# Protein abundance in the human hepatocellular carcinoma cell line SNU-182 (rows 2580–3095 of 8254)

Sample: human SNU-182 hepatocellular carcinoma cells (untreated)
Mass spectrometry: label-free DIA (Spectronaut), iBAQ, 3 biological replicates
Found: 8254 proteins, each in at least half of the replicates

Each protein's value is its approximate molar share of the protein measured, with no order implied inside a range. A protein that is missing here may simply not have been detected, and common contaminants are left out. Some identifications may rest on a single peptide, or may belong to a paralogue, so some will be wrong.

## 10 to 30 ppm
AAAS (Aladin)
AAGAB (Alpha- and gamma-adaptin-binding protein p34)
AAK1 (AP2-associated protein kinase 1)
AAMDC (Mth938 domain-containing protein)
AAMP (Angio-associated migratory cell protein)
AAR2 (Protein AAR2 homolog)
AARSD1 (Alanyl-tRNA editing protein Aarsd1)
AASS (Alpha-aminoadipic semialdehyde synthase, mitochondrial)
ABCF3 (ATP-binding cassette sub-family F member 3)
ABHD11 (sn-1-specific diacylglycerol lipase ABHD11)
ABLIM1 (Actin-binding LIM protein 1)
ACACA (Acetyl-CoA carboxylase 1)
ACAD9 (Complex I assembly factor ACAD9, mitochondrial)
ACP2 (Lysosomal acid phosphatase)
ACSF2 (Medium-chain acyl-CoA ligase ACSF2, mitochondrial)
ACSS2 (Acetyl-coenzyme A synthetase, cytoplasmic)
ADAM10 (Disintegrin and metalloproteinase domain-containing protein 10)
ADNP (Activity-dependent neuroprotector homeobox protein)
AFDN (Afadin)
AGRN (Agrin)
AK6 (Adenylate kinase isoenzyme 6)
AKAP10 (A-kinase anchor protein 10, mitochondrial)
AKAP8L (A-kinase anchor protein 8-like)
AKT1 (RAC-alpha serine/threonine-protein kinase)
ALDH5A1 (Succinate-semialdehyde dehydrogenase, mitochondrial)
ALDH6A1 (Methylmalonate-semialdehyde/malonate-semialdehyde dehydrogenase [acylating], mitochondrial)
ALG12 (Dol-P-Man:Man(7)GlcNAc(2)-PP-Dol alpha-1,6-mannosyltransferase)
ANAPC7 (Anaphase-promoting complex subunit 7)
ANKHD1 (Ankyrin repeat and KH domain-containing protein 1)
ANKLE2 (Ankyrin repeat and LEM domain-containing protein 2)
AP3D1 (AP-3 complex subunit delta-1)
APOOL (MICOS complex subunit MIC27)
APPL1 (DCC-interacting protein 13-alpha)
ARFIP2 (Arfaptin-2)
ARL15 (ADP-ribosylation factor-like protein 15)
ARL6IP4 (ADP-ribosylation factor-like protein 6-interacting protein 4)
ARMC10 (Armadillo repeat-containing protein 10)
ARMC6 (Armadillo repeat-containing protein 6)
ATG7 (Ubiquitin-like modifier-activating enzyme ATG7)
ATP13A1 (Endoplasmic reticulum transmembrane helix translocase)
ATP6AP1 (V-type proton ATPase subunit S1)
ATP6V0A1 (V-type proton ATPase 116 kDa subunit a 1)
ATP6V1B1 (V-type proton ATPase subunit B, kidney isoform)
ATP6V1C1 (V-type proton ATPase subunit C 1)
ATPAF2 (ATP synthase mitochondrial F1 complex assembly factor 2)
AUP1 (Lipid droplet-regulating VLDL assembly factor AUP1)
B2M (Beta-2-microglobulin)
BABAM2 (BRISC and BRCA1-A complex member 2)
BAIAP2L1 (BAR/IMD domain-containing adapter protein 2-like 1)
BAZ1B (Tyrosine-protein kinase BAZ1B)
BCKDHA (2-oxoisovalerate dehydrogenase subunit alpha, mitochondrial)
BCL2L13 (Bcl-2-like protein 13)
BROX (BRO1 domain-containing protein BROX)
BUD23 (18S rRNA (guanine-N(7))-methyltransferase)
C10orf67 (Uncharacterized protein C10orf67, mitochondrial)
C1D (Nuclear nucleic acid-binding protein C1D)
C1orf52 (UPF0690 protein C1orf52)
C9orf78 (Splicing factor C9orf78)
CAB39 (Calcium-binding protein 39)
CAMK2D (Calcium/calmodulin-dependent protein kinase type II subunit delta)
CASK (Peripheral plasma membrane protein CASK)
CASP4 (Caspase-4)
CASP6 (Caspase-6)
CASP7 (Caspase-7)
CASP8 (Caspase-8)
CC2D1A (Coiled-coil and C2 domain-containing protein 1A)
CCDC12 (Coiled-coil domain-containing protein 12)
CCDC22 (Coiled-coil domain-containing protein 22)
CD63 (CD63 antigen)
CDC16 (Cell division cycle protein 16 homolog)
CDC23 (Cell division cycle protein 23 homolog)
CDK11B (Cyclin-dependent kinase 11B)
CDK9 (Cyclin-dependent kinase 9)
CEMIP2 (Cell surface hyaluronidase CEMIP2)
CENPV (Centromere protein V)
CEP170 (Centrosomal protein of 170 kDa)
CEPT1 (Choline/ethanolaminephosphotransferase 1)
CETN2 (Centrin-2)
CFDP1 (Craniofacial development protein 1)
CHCHD1 (Small ribosomal subunit protein mS37)
CHID1 (Chitinase domain-containing protein 1)
CHMP3 (Charged multivesicular body protein 3)
CHMP4A (Charged multivesicular body protein 4a)
CHMP4C (Charged multivesicular body protein 4c)
CIAO1 (Probable cytosolic iron-sulfur protein assembly protein CIAO1)
CISD1 (CDGSH iron-sulfur domain-containing protein 1)
CLASP1 (CLIP-associating protein 1)
CLPB (Mitochondrial disaggregase)
CLPP (ATP-dependent Clp protease proteolytic subunit, mitochondrial)
CMAS (N-acylneuraminate cytidylyltransferase)
CMTR1 (Cap-specific mRNA (nucleoside-2'-O-)-methyltransferase 1)
CNOT3 (CCR4-NOT transcription complex subunit 3)
COA6 (Cytochrome c oxidase assembly factor 6 homolog)
COL6A1 (Collagen alpha-1(VI) chain)
COMMD2 (COMM domain-containing protein 2)
CORO1A (Coronin-1A)
COX17 (Cytochrome c oxidase copper chaperone)
COX7A2L (Cytochrome c oxidase subunit 7A2-like, mitochondrial)
COX7C (Cytochrome c oxidase subunit 7C, mitochondrial)
CPSF1 (Cleavage and polyadenylation specificity factor subunit 1)
CPSF2 (Cleavage and polyadenylation specificity factor subunit 2)
CRELD1 (Protein disulfide isomerase CRELD1)
CSTF3 (Cleavage stimulation factor subunit 3)
CTBP1 (C-terminal-binding protein 1)
CTTNBP2NL (CTTNBP2 N-terminal-like protein)
CUL2 (Cullin-2)
CWF19L1 (CWF19-like protein 1)
CXADR (Coxsackievirus and adenovirus receptor)
CYFIP1 (Cytoplasmic FMR1-interacting protein 1)
CYTH3 (Cytohesin-3)
DAPK3 (Death-associated protein kinase 3)
DARS2 (Aspartate--tRNA ligase, mitochondrial)
DBT (Lipoamide acyltransferase component of branched-chain alpha-keto acid dehydrogenase complex, mitochondrial)
DCAF13 (DDB1- and CUL4-associated factor 13)
DCAF7 (DDB1- and CUL4-associated factor 7)
DCUN1D1 (DCN1-like protein 1)
DDX10 (Probable ATP-dependent RNA helicase DDX10)
DDX50 (ATP-dependent RNA helicase DDX50)
DDX52 (Probable ATP-dependent RNA helicase DDX52)
DDX54 (ATP-dependent RNA helicase DDX54)
DEGS1 (Sphingolipid delta(4)-desaturase DES1)
DERA (Deoxyribose-phosphate aldolase)
DIS3L2 (DIS3-like exonuclease 2)
DPF2 (Zinc finger protein ubi-d4)
DPM3 (Dolichol-phosphate mannosyltransferase subunit 3)
ECE1 (Endothelin-converting enzyme 1)
ECHDC1 (Ethylmalonyl-CoA decarboxylase)
EDC3 (Enhancer of mRNA-decapping protein 3)
EEA1 (Early endosome antigen 1)
EIF2B2 (Translation initiation factor eIF2B subunit beta)
EIF2S3B (Eukaryotic translation initiation factor 2 subunit 3B)
EIF4G3 (Eukaryotic translation initiation factor 4 gamma 3)
EIPR1 (EARP and GARP complex-interacting protein 1)
ELL2 (RNA polymerase II elongation factor ELL2)
ELMOD2 (ELMO domain-containing protein 2)
ELP1 (Elongator complex protein 1)
EMC6 (ER membrane protein complex subunit 6)
EMC8 (ER membrane protein complex subunit 8)
ERBIN (Erbin)
ERLEC1 (Endoplasmic reticulum lectin 1)
ERMP1 (Endoplasmic reticulum metallopeptidase 1)
EXOC4 (Exocyst complex component 4)
EXOSC3 (Exosome complex component RRP40)
EXOSC7 (Exosome complex component RRP42)
EXOSC9 (Exosome complex component RRP45)
FAM120A (Constitutive coactivator of PPAR-gamma-like protein 1)
FAM177A1 (Protein FAM177A1)
FAM20B (Glycosaminoglycan xylosylkinase)
FAM83G (Protein FAM83G)
FAM91A1 (Protein FAM91A1)
FBLN1 (Fibulin-1)
FDXR (NADPH:adrenodoxin oxidoreductase, mitochondrial)
FMC1 (Protein FMC1 homolog)
FOXK1 (Forkhead box protein K1)
FOXRED1 (FAD-dependent oxidoreductase domain-containing protein 1)
FTH1 (Ferritin heavy chain)
FTL (Ferritin light chain)
FTSJ3 (pre-rRNA 2'-O-ribose RNA methyltransferase FTSJ3)
FUNDC2 (FUN14 domain-containing protein 2)
GAA (Lysosomal alpha-glucosidase)
GAMT (Guanidinoacetate N-methyltransferase)
GCLC (Glutamate--cysteine ligase catalytic subunit)
GEMIN5 (Gem-associated protein 5)
GEMIN6 (Gem-associated protein 6)
GFM2 (Ribosome-releasing factor 2, mitochondrial)
GGPS1 (Geranylgeranyl pyrophosphate synthase)
GID8 (Glucose-induced degradation protein 8 homolog)
GIGYF2 (GRB10-interacting GYF protein 2)
GLA (Alpha-galactosidase A)
GMPR2 (GMP reductase 2)
GNL2 (Nucleolar GTP-binding protein 2)
GOLGA2 (Golgin subfamily A member 2)
GOLGA3 (Golgin subfamily A member 3)
GOLGA5 (Golgin subfamily A member 5)
GOSR1 (Golgi SNAP receptor complex member 1)
GPAA1 (GPI-anchor transamidase component GPAA1)
GPC1 (Glypican-1)
GPKOW (G-patch domain and KOW motifs-containing protein)
GPN1 (GPN-loop GTPase 1)
GPSM1 (G-protein-signaling modulator 1)
GSTZ1 (Maleylacetoacetate isomerase)
GTF3C5 (General transcription factor 3C polypeptide 5)
GULP1 (PTB domain-containing engulfment adapter protein 1)
HDHD2 (Haloacid dehalogenase-like hydrolase domain-containing protein 2)
HDHD3 (Haloacid dehalogenase-like hydrolase domain-containing protein 3)
HDHD5 (Haloacid dehalogenase-like hydrolase domain-containing 5)
HK2 (Hexokinase-2)
HLA-B (HLA class I histocompatibility antigen, B alpha chain)
HMGCL (Hydroxymethylglutaryl-CoA lyase, mitochondrial)
HOMER3 (Homer protein homolog 3)
HS1BP3 (HCLS1-binding protein 3)
HS2ST1 (Heparan sulfate 2-O-sulfotransferase 1)
HSDL1 (Inactive hydroxysteroid dehydrogenase-like protein 1)
HSPA13 (Heat shock 70 kDa protein 13)
HSPA14 (Heat shock 70 kDa protein 14)
HTATIP2 (Protein HTATIP2)
IFITM3 (Interferon-induced transmembrane protein 3)
IGF2R (Cation-independent mannose-6-phosphate receptor)
IGFBP2 (Insulin-like growth factor-binding protein 2)
IGFBP4 (Insulin-like growth factor-binding protein 4)
ILVBL (2-hydroxyacyl-CoA lyase 2)
IRF2BP2 (Interferon regulatory factor 2-binding protein 2)
ITGA11 (Integrin alpha-11)
IWS1 (Protein IWS1 homolog)
KDM1A (Lysine-specific histone demethylase 1A)
KLHL22 (Kelch-like protein 22)
KSR1 (Kinase suppressor of Ras 1)
LACTB2 (Endoribonuclease LACTB2)
LAMC1 (Laminin subunit gamma-1)
LAMTOR4 (Ragulator complex protein LAMTOR4)
LCLAT1 (Lysocardiolipin acyltransferase 1)
LGMN (Legumain)
LIMS1 (LIM and senescent cell antigen-like-containing domain protein 1)
LNPK (Endoplasmic reticulum junction formation protein lunapark)
LPCAT2 (Lysophosphatidylcholine acyltransferase 2)
LRRC1 (Leucine-rich repeat-containing protein 1)
LRRN4 (Leucine-rich repeat neuronal protein 4)
LSM12 (Protein LSM12)
LSM14B (Protein LSM14 homolog B)
LTV1 (Protein LTV1 homolog)
LYAR (Cell growth-regulating nucleolar protein)
MAP1A (Microtubule-associated protein 1A)
MAP4K4 (Mitogen-activated protein kinase kinase kinase kinase 4)
MAP7D3 (MAP7 domain-containing protein 3)
MAPK14 (Mitogen-activated protein kinase 14)
MAPK7 (Mitogen-activated protein kinase 7)
MAPK9 (Mitogen-activated protein kinase 9)
MAPRE3 (Microtubule-associated protein RP/EB family member 3)
MBD3 (Methyl-CpG-binding domain protein 3)
MBTPS2 (Membrane-bound transcription factor site-2 protease)
MCAM (Cell surface glycoprotein MUC18)
MCRIP1 (Mapk-regulated corepressor-interacting protein 1)
MCU (Calcium uniporter protein, mitochondrial)
MEAF6 (Chromatin modification-related protein MEAF6)
MEAK7 (MTOR-associated protein MEAK7)
METAP2 (Methionine aminopeptidase 2)
METTL14 (N(6)-adenosine-methyltransferase non-catalytic subunit METTL14)
METTL3 (N(6)-adenosine-methyltransferase catalytic subunit METTL3)
MFN2 (Mitofusin-2)
MGAT2 (Alpha-1,6-mannosyl-glycoprotein 2-beta-N-acetylglucosaminyltransferase)
MGME1 (Mitochondrial genome maintenance exonuclease 1)
MICAL1 ([F-actin]-monooxygenase MICAL1)
MINPP1 (Multiple inositol polyphosphate phosphatase 1)
MMUT (Methylmalonyl-CoA mutase, mitochondrial)
MOB1A (MOB kinase activator 1A)
MOCS3 (Adenylyltransferase and sulfurtransferase MOCS3)
MPHOSPH10 (U3 small nucleolar ribonucleoprotein protein MPP10)
MPZL1 (Myelin protein zero-like protein 1)
MRI1 (Methylthioribose-1-phosphate isomerase)
MRPL2 (Large ribosomal subunit protein uL2m)
MRPL21 (Large ribosomal subunit protein bL21m)
MRPL27 (Large ribosomal subunit protein bL27m)
MRPL3 (Large ribosomal subunit protein uL3m)
MRPL33 (Large ribosomal subunit protein bL33m)
MRPL48 (Large ribosomal subunit protein mL48)
MRPL55 (Large ribosomal subunit protein mL55)
MRPS24 (Small ribosomal subunit protein uS3m)
MRPS5 (Small ribosomal subunit protein uS5m)
MT-ND4 (NADH-ubiquinone oxidoreductase chain 4)
MTA3 (Metastasis-associated protein MTA3)
MTFR1L (Mitochondrial fission regulator 1-like)
MTIF2 (Translation initiation factor IF-2, mitochondrial)
MTX1 (Metaxin-1)
MYADM (Myeloid-associated differentiation marker)
MYO1D (Unconventional myosin-Id)
MZT2B (Mitotic-spindle organizing protein 2B)
NAA20 (N-alpha-acetyltransferase 20)
NAA25 (N-alpha-acetyltransferase 25, NatB auxiliary subunit)
NACAD (NAC-alpha domain-containing protein 1)
NAXD (ATP-dependent (S)-NAD(P)H-hydrate dehydratase)
NCEH1 (Neutral cholesterol ester hydrolase 1)
NDC80 (Kinetochore protein NDC80 homolog)
NDUFA7 (NADH dehydrogenase [ubiquinone] 1 alpha subcomplex subunit 7)
NDUFAF3 (NADH dehydrogenase [ubiquinone] 1 alpha subcomplex assembly factor 3)
NDUFAF4 (NADH dehydrogenase [ubiquinone] 1 alpha subcomplex assembly factor 4)
NDUFB2 (NADH dehydrogenase [ubiquinone] 1 beta subcomplex subunit 2, mitochondrial)
NDUFB8 (NADH dehydrogenase [ubiquinone] 1 beta subcomplex subunit 8, mitochondrial)
NDUFS4 (NADH dehydrogenase [ubiquinone] iron-sulfur protein 4, mitochondrial)
NDUFS7 (NADH dehydrogenase [ubiquinone] iron-sulfur protein 7, mitochondrial)
NELFA (Negative elongation factor A)
NELFB (Negative elongation factor B)
NEXN (Nexilin)
NIP7 (60S ribosome subunit biogenesis protein NIP7 homolog)
NMD3 (60S ribosomal export protein NMD3)
NME7 (Nucleoside diphosphate kinase homolog 7)
NOC4L (Nucleolar complex protein 4 homolog)
NOLC1 (Nucleolar and coiled-body phosphoprotein 1)
NOP14 (Nucleolar protein 14)
NOP53 (Ribosome biogenesis protein NOP53)
NT5C (5'(3')-deoxyribonucleotidase, cytosolic type)
NUDT15 (Nucleotide triphosphate diphosphatase NUDT15)
NUDT16 (U8 snoRNA-decapping enzyme)
NUDT16L1 (Tudor-interacting repair regulator protein)
NUMB (Protein numb homolog)
NUMBL (Numb-like protein)
NUP58 (Nucleoporin p58/p45)
NUP85 (Nuclear pore complex protein Nup85)
NUP88 (Nuclear pore complex protein Nup88)
NXF1 (Nuclear RNA export factor 1)
OARD1 (ADP-ribose glycohydrolase OARD1)
OCRL (Inositol polyphosphate 5-phosphatase OCRL)
OGT (UDP-N-acetylglucosamine--peptide N-acetylglucosaminyltransferase 110 kDa subunit)
OSBPL9 (Oxysterol-binding protein-related protein 9)
OSGEP (tRNA N6-adenosine threonylcarbamoyltransferase)
OSTF1 (Osteoclast-stimulating factor 1)
OXA1L (Mitochondrial inner membrane protein OXA1L)
P3H3 (Prolyl 3-hydroxylase 3)
P3H4 (Endoplasmic reticulum protein SC65)
PACS1 (Phosphofurin acidic cluster sorting protein 1)
PALLD (Palladin)
PANK4 (4'-phosphopantetheine phosphatase)
PAPOLA (Poly(A) polymerase alpha)
PAXBP1 (PAX3- and PAX7-binding protein 1)
PCK2 (Phosphoenolpyruvate carboxykinase [GTP], mitochondrial)
PDK3 ([Pyruvate dehydrogenase (acetyl-transferring)] kinase isozyme 3, mitochondrial)
PDS5A (Sister chromatid cohesion protein PDS5 homolog A)
PELO (Protein pelota homolog)
PHAX (Phosphorylated adapter RNA export protein)
PHLDB2 (Pleckstrin homology-like domain family B member 2)
PI4K2A (Phosphatidylinositol 4-kinase type 2-alpha)
PIGK (GPI-anchor transamidase)
PIGS (GPI-anchor transamidase component PIGS)
PIGT (GPI-anchor transamidase component PIGT)
PITPNA (Phosphatidylinositol transfer protein alpha isoform)
PKN2 (Serine/threonine-protein kinase N2)
PKP2 (Plakophilin-2)
PLBD2 (Putative phospholipase B-like 2)
PLPBP (Pyridoxal phosphate homeostasis protein)
PML (Protein PML)
PMM1 (Phosphomannomutase 1)
PODXL (Podocalyxin)
POFUT2 (GDP-fucose protein O-fucosyltransferase 2)
POGLUT1 (Protein O-glucosyltransferase 1)
POGLUT2 (Protein O-glucosyltransferase 2)
POLE4 (DNA polymerase epsilon subunit 4)
POLR1D (DNA-directed RNA polymerases I and III subunit RPAC2)
POLR1E (DNA-directed RNA polymerase I subunit RPA49)
POLR1G (DNA-directed RNA polymerase I subunit RPA34)
POLR2F (DNA-directed RNA polymerases I, II, and III subunit RPABC2)
POLR2G (DNA-directed RNA polymerase II subunit RPB7)
POP1 (Ribonucleases P/MRP protein subunit POP1)
POP4 (Ribonuclease P protein subunit p29)
POTEJ (POTE ankyrin domain family member J)
PPFIBP1 (Liprin-beta-1)
PPID (Peptidyl-prolyl cis-trans isomerase D)
PPIE (Peptidyl-prolyl cis-trans isomerase E)
PPIG (Peptidyl-prolyl cis-trans isomerase G)
PPP1R11 (E3 ubiquitin-protein ligase PPP1R11)
PPP1R14A (Protein phosphatase 1 regulatory subunit 14A)
PPP1R18 (Phostensin)
PPP2R2A (Serine/threonine-protein phosphatase 2A 55 kDa regulatory subunit B alpha isoform)
PPP2R5C (Serine/threonine-protein phosphatase 2A 56 kDa regulatory subunit gamma isoform)
PPP3R1 (Calcineurin subunit B type 1)
PPP4R1 (Serine/threonine-protein phosphatase 4 regulatory subunit 1)
PRKCI (Protein kinase C iota type)
PRMT3 (Protein arginine N-methyltransferase 3)
PRPF38A (Pre-mRNA-splicing factor 38A)
PSMG3 (Proteasome assembly chaperone 3)
PTBP3 (Polypyrimidine tract-binding protein 3)
PTP4A1 (Protein tyrosine phosphatase type IVA 1)
PTPN12 (Tyrosine-protein phosphatase non-receptor type 12)
PUM1 (Pumilio homolog 1)
PUS7 (Pseudouridylate synthase 7 homolog)
PXDN (Peroxidasin homolog)
PYCR3 (Pyrroline-5-carboxylate reductase 3)
QPCTL (Glutaminyl-peptide cyclotransferase-like protein)
QTRT1 (Queuine tRNA-ribosyltransferase catalytic subunit 1)
RAB23 (Ras-related protein Rab-23)
RAB35 (Ras-related protein Rab-35)
RAB3D (Ras-related protein Rab-3D)
RAB43 (Ras-related protein Rab-43)
RAB8A (Ras-related protein Rab-8A)
RABL6 (Rab-like protein 6)
RAI1 (Retinoic acid-induced protein 1)
RANBP2 (E3 SUMO-protein ligase RanBP2)
RAP1GDS1 (Rap1 GTPase-GDP dissociation stimulator 1)
RASA1 (Ras GTPase-activating protein 1)
RBFOX2 (RNA binding protein fox-1 homolog 2)
RBM12B (RNA-binding protein 12B)
RBM26 (RNA-binding protein 26)
RBM28 (RNA-binding protein 28)
RBM38 (RNA-binding protein 38)
RBM7 (RNA-binding protein 7)
RCL1 (RNA 3'-terminal phosphate cyclase-like protein)
REPS2 (RalBP1-associated Eps domain-containing protein 2)
RETREG3 (Reticulophagy regulator 3)
RFC3 (Replication factor C subunit 3)
RFK (Riboflavin kinase)
RFTN1 (Raftlin)
RFWD3 (E3 ubiquitin-protein ligase RFWD3)
RGPD8 (RANBP2-like and GRIP domain-containing protein 8)
RNF113A (E3 ubiquitin-protein ligase RNF113A)
RNF114 (E3 ubiquitin-protein ligase RNF114)
RNF2 (E3 ubiquitin-protein ligase RING2)
RNF40 (E3 ubiquitin-protein ligase BRE1B)
RNF5 (E3 ubiquitin-protein ligase RNF5)
RPAP3 (RNA polymerase II-associated protein 3)
RPL22L1 (Ribosomal protein eL22-like)
RPLP0P6 (Putative ribosomal protein uL10-like)
RPP30 (Ribonuclease P protein subunit p30)
RPP38 (Ribonuclease P protein subunit p38)
RRP1 (Ribosomal RNA processing protein 1 homolog A)
RRP15 (RRP15-like protein)
RRP9 (U3 small nucleolar RNA-interacting protein 2)
RTF1 (RNA polymerase-associated protein RTF1 homolog)
S100A14 (Protein S100-A14)
SAP30BP (SAP30-binding protein)
SARM1 (NAD(+) hydrolase SARM1)
SCAF8 (SR-related and CTD-associated factor 8)
SCARF2 (Scavenger receptor class F member 2)
SCD (Stearoyl-CoA desaturase)
SCRIB (Protein scribble homolog)
SEC16A (Protein transport protein Sec16A)
SEC63 (Translocation protein SEC63 homolog)
SEH1L (Nucleoporin SEH1)
SELENOI (Ethanolaminephosphotransferase 1)
SELP (P-selectin)
SEPTIN6 (Septin-6)
SERPINE1 (Plasminogen activator inhibitor 1)
SETD3 (Actin-histidine N-methyltransferase)
SFN (14-3-3 protein sigma)
SH3BP4 (SH3 domain-binding protein 4)
SH3GLB2 (Endophilin-B2)
SKIC2 (Superkiller complex protein 2)
SLAIN2 (SLAIN motif-containing protein 2)
SLC16A3 (Monocarboxylate transporter 4)
SLC25A12 (Electrogenic aspartate/glutamate antiporter SLC25A12, mitochondrial)
SLC25A20 (Mitochondrial carnitine/acylcarnitine carrier protein)
SLC30A7 (Zinc transporter 7)
SLC35B2 (Adenosine 3'-phospho 5'-phosphosulfate transporter 1)
SLTM (SAFB-like transcription modulator)
SMARCA1 (SWI/SNF-related matrix-associated actin-dependent regulator of chromatin subfamily A member 1)
SNTB2 (Beta-2-syntrophin)
SNX18 (Sorting nexin-18)
SORD (Sorbitol dehydrogenase)
SPAG9 (C-Jun-amino-terminal kinase-interacting protein 4)
SPECC1 (Cytospin-B)
SPIRE1 (Protein spire homolog 1)
SREK1 (Splicing regulatory glutamine/lysine-rich protein 1)
STAMBP (STAM-binding protein)
STK4 (Serine/threonine-protein kinase 4)
STRN3 (Striatin-3)
STRN4 (Striatin-4)
STX3 (Syntaxin-3)
STXBP1 (Syntaxin-binding protein 1)
SUGP2 (SURP and G-patch domain-containing protein 2)
SWAP70 (Switch-associated protein 70)
TAGLN3 (Transgelin-3)
TBCC (Tubulin-specific chaperone C)
TBCE (Tubulin-specific chaperone E)
TBL3 (Transducin beta-like protein 3)
TBRG4 (FAST kinase domain-containing protein 4)
TCEA2 (Transcription elongation factor A protein 2)
TEX264 (Testis-expressed protein 264)
TEX30 (Testis-expressed protein 30)
TFB2M (Dimethyladenosine transferase 2, mitochondrial)
TGFB2 (Transforming growth factor beta-2 proprotein)
THOC1 (THO complex subunit 1)
TIGAR (Fructose-2,6-bisphosphatase TIGAR)
TK1 (Thymidine kinase, cytosolic)
TMBIM6 (Bax inhibitor 1)
TMEM115 (Transmembrane protein 115)
TMEM165 (Putative divalent cation/proton antiporter TMEM165)
TMEM30A (Cell cycle control protein 50A)
TMEM41B (Transmembrane protein 41B)
TMX3 (Protein disulfide-isomerase TMX3)
TOMM5 (Mitochondrial import receptor subunit TOM5 homolog)
TOP2B (DNA topoisomerase 2-beta)
TP53RK (EKC/KEOPS complex subunit TP53RK)
TRAPPC2L (Trafficking protein particle complex subunit 2-like protein)
TRAPPC5 (Trafficking protein particle complex subunit 5)
TRIM16 (Tripartite motif-containing protein 16)
TRIP10 (Cdc42-interacting protein 4)
TRIP6 (Thyroid receptor-interacting protein 6)
TRMT6 (tRNA (adenine(58)-N(1))-methyltransferase non-catalytic subunit TRM6)
TSC22D1 (TSC22 domain family protein 1)
TSSC4 (U5 small nuclear ribonucleoprotein TSSC4)
TUBGCP2 (Gamma-tubulin complex component 2)
TUFT1 (Tuftelin)
UACA (Uveal autoantigen with coiled-coil domains and ankyrin repeats)
UBAC2 (Ubiquitin-associated domain-containing protein 2)
UBAP2 (Ubiquitin-associated protein 2)
UBE2O ((E3-independent) E2 ubiquitin-conjugating enzyme)
UNC119B (Protein unc-119 homolog B)
UNC45A (Protein unc-45 homolog A)
UPF3B (Regulator of nonsense transcripts 3B)
URB2 (Unhealthy ribosome biogenesis protein 2 homolog)
USP22 (Ubiquitin carboxyl-terminal hydrolase 22)
USP47 (Ubiquitin carboxyl-terminal hydrolase 47)
UTP15 (U3 small nucleolar RNA-associated protein 15 homolog)
UVRAG (UV radiation resistance-associated gene protein)
VAMP8 (Vesicle-associated membrane protein 8)
VPS16 (Vacuolar protein sorting-associated protein 16 homolog)
VPS18 (Vacuolar protein sorting-associated protein 18 homolog)
VPS26B (Vacuolar protein sorting-associated protein 26B)
VPS33A (Vacuolar protein sorting-associated protein 33A)
VPS36 (Vacuolar protein-sorting-associated protein 36)
VPS37C (Vacuolar protein sorting-associated protein 37C)
WASF2 (Actin-binding protein WASF2)
WDFY1 (WD repeat and FYVE domain-containing protein 1)
WDR36 (WD repeat-containing protein 36)
WDR70 (WD repeat-containing protein 70)
XAB2 (Pre-mRNA-splicing factor SYF1)
XRCC1 (DNA repair protein XRCC1)
YIF1A (Protein YIF1A)
YIPF4 (Protein YIPF4)
YIPF6 (Protein YIPF6)
YLPM1 (YLP motif-containing protein 1)
YME1L1 (ATP-dependent zinc metalloprotease YME1L1)
YTHDF1 (YTH domain-containing family protein 1)
YY1 (Transcriptional repressor protein YY1)
ZFPL1 (Zinc finger protein-like 1)
ZNF326 (DBIRD complex subunit ZNF326)
ZNF512 (Zinc finger protein 512)
ZNF622 (Cytoplasmic 60S subunit biogenesis factor ZNF622)
ZW10 (Centromere/kinetochore protein zw10 homolog)